Aspartic proteinase A1 (ZEAMMB73_Zm00001d009594) in Zea mays

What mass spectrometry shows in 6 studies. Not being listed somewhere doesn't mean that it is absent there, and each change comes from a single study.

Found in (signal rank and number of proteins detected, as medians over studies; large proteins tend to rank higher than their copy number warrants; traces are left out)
root — #240 of 1000 (3 studies, 160 to 580)
root (Zea mays with Herbaspirillum seropedicae) — #290 of 1000 (1 study)
embryo — #380 of 1400 (1 study)
leaf — #530 of 1500 (1 study)
callus — #870 of 1400 (1 study)

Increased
callus induced from immature embryo (one month) vs immature embryo — callus induced in culture from immature zygotic embryos of maize Tuxpeño VS-535 vs immature zygotic embryos of maize Tuxpeño VS-535 — 1.6x (n=3)
mature embryo vs immature embryo — mature zygotic embryos of maize Tuxpeño VS-535 vs immature zygotic embryos of maize Tuxpeño VS-535 — 4.8x (n=3)
water stress vs well-watered — leaves of drought-sensitive popcorn inbred line L61 (Zea mays var. everta) — 2.5x (n=3)